Title: CYP6Z9 (AAEL009129-PA), Aedes aegypti [Q16WQ3]

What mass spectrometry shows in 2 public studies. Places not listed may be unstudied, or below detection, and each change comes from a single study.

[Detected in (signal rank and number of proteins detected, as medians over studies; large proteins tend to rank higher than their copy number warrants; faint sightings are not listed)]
  Aag-2 cells (Aedes aegypti with Chikungunya virus); #290 of 1300 (1 study)
  midgut; #510 of 2900 (1 study)
  Aag-2 cells; #440 of 1400 (1 study)